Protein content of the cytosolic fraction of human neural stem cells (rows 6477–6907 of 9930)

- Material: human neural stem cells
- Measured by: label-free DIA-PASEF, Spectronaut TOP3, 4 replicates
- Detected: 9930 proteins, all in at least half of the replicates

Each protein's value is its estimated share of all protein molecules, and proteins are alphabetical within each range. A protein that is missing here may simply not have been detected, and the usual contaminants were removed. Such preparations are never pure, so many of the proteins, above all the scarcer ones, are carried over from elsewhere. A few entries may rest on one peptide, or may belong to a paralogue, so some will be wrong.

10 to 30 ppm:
AASDH; ABCD1; ABHD13; ABHD5; ACTMAP; ACTN3; ACTR6; ACTR8; ACVR1; AKR1C3; AKR1D1; ALKBH2; ALKBH6; ALKBH8; ALMS1; AMACR; ANAPC10; ANKRD11; ANKS6; ANO8; AP1S3; ARHGEF10L; ARHGEF11; ARHGEF39; ARID1A; ARID3B; ARL5A; ARMCX4; ASB3.
ASPHD2; ATG2B; ATP13A3; ATP5MGL; AZGP1; BCAR3; BCL2; BCL7B; BCORL1; BICD1; BLTP2; BMPR2; BNIP3L; BRD2; BRSK2; BTBD2; C1GALT1C1; CABLES2; CAMK1D; CC2D1A; CCDC14; CCDC174; CCDC177; CCDC28B; CCDC86; CCNC; CCNYL1; CDCA2; CDK10.
CDK17; CDKN1C; CECR2; CENPK; CENPM; CENPS; CENPT; CEP120; CEP57; CEP83; CFAP410; CFAP97; CHCHD4; CHD3; CHRAC1; CLASRP; CLCN3; CLDND1; CLIC6; CLMN; CNIH2; CNNM2; COMTD1; COQ3; CRLS1; CTDSPL; CTDSPL2; CTSF; CTSL.
CTU1; CTU2; CUTC; CWC25; CYTH3; DCAF10; DDHD1; DDX11; DENND10; DEPDC5; DLL1; DMAC2L; DMWD; DNAH5; DNAJB14; DNMT3A; DOCK8; DPH1; DPP8; EEF1AKMT1; EEF2K; EEIG2; EEPD1; EID2; ELAPOR2; ELOVL1; EMC9; ENPP1; ENTR1.
ERICH1; ETV3; FAM110A; FAM76A; FBLL1; FBXO28; FEZ1; FGFR2; FHIT; FHOD3; FOXJ3; GALK2; GANC; GBA2; GFRA2; GLE1; GNG4; GPATCH1; GRAMD4; GSE1; GSKIP; GTF3C6; GTPBP2; H3C1; HELZ; HELZ2; HEPH; HES5; HIC2.
HNMT; HOOK2; HPS3; HPS5; HSD17B11; HSPA12A; HSPBAP1; IFT20; IFT46; ING3; INSIG1; INTS6L; INTU; IRS1; ITGA3; ITGB4; JMJD7; JMJD8; KANSL2; KAT14; KAT2A; KCTD20; KCTD9; KDM4B; KIF20A; KLHL26; LEO1; LHX2; LIN37.
LIN54; LOXL2; LPIN2; LRIF1; LRRC1; LRRC49; LRRC8C; LY75; LYZ; MAN2B2; MAP3K11; MAPKAP1; MAPT; MAU2; MBOAT2; MBTD1; MBTPS2; MCF2L; MCRIP1; MECP2; MED10; MED21; MELTF; METTL2A; MEX3D; MFSD3; MFSD4B; MFSD8; MINDY4.
MKS1; MND1; MOCS1; MPLKIP; MPP7; MRPS33; MSRA; MTBP; MTCL3; MTF2; MTFR1; MTHFR; MTMR3; MTRF1L; MYO1E; NAALAD2; NBEAL1; NBEAL2; NDFIP1; NDUFAF1; NDUFAF5; NEDD9; NEMP1; NGFR; NLGN2; NOMO2; NRBF2; NSD1; OSBPL2.
OSTM1; PACS2; PANK3; PCDHB2; PCMTD2; PDE10A; PDE7A; PEAK1; PEMT; PER3; PFKFB4; PGAP3; PGAP4; PGAP6; PIK3CA; PINX1; PKDCC; PLCD3; PLD1; PMEL; POLR1D; POLR3G; POU2F1; PPDPF; PPP1R12B; PPP1R13B; PPP1R3D; PPP2R3A; PPP2R5A.
PRPF18; PTOV1; PTP4A2; RAB11A; RAB40C; RAD51C; RBFOX2; RBM4B; REEP2; REST; RFXAP; RGL2; RGP1; RHOU; RIOK3; RMI1; RNASEH2C; RNF138; RNF185; RNF31; ROR1; RP9; RPF1; RPP21; RPS6KA2; RRP36; RTKN2; RTL1; RUNDC1.
SCYL3; SDHAF2; SDR39U1; SEC22A; SELENOO; SENP6; SERGEF; SERPINE2; SGSH; SHC1; SIK2; SIPA1L1; SIRT2; SLAIN1; SLC12A9; SLC19A1; SLC1A4; SLC25A19; SLC25A53; SLC26A11; SLC2A8; SLC35A2; SLC35E1; SLC39A11; SLC39A14; SLC6A6; SLC7A6; SLC9A1; SMOC1.
SMPD1; SNAPC3; SNCA; SNTG1; SNX13; SNX19; SPATA13; SPATA20; SPTBN5; SPTY2D1; SQSTM1; SRCAP; SRF; SRSF12; SSH1; STK32C; STOM; STRA6; STYX; SULF2; SVIP; SWT1; SYT6; SYT7; TAF10; TANC2; TAOK2; TBC1D31; TBC1D7.
TBL1Y; TCTN2; TENM4; TERF1; TGM2; THTPA; TLCD1; TLCD4; TLR3; TMCC3; TMCO6; TMEM169; TMEM184B; TMEM184C; TMEM208; TMEM256; TMEM47; TMEM50A; TMEM50B; TMEM94; TNFAIP8; TNRC6A; TOM1L2; TPST2; TRAM2; TRIM16; TRIM26; TRIM3; TRIO.
TRMT61B; TRUB2; TSC22D4; TSTD2; TTBK2; TTC21B; TTC9; TUBA4A; TWNK; TWSG1; TXNDC16; TYW1; UAP1L1; UBASH3B; UBE2J1; UBE2W; UBN2; UCK1; UIMC1; ULK3; UNC5D; USP32; USP48; VPS37A; VPS41; VPS54; VPS72; WDSUB1; WIPI2.
WNK2; WNT5A; WNT5B; XIAP; XPA; YIPF1; YJU2; ZBTB39; ZDHHC3; ZEB2; ZER1; ZFAND6; ZFP37; ZNF114; ZNF136; ZNF263; ZNF268; ZNF274; ZNF354C; ZNF451; ZNF606; ZNF672; ZNF800; ZRANB3; ZZZ3.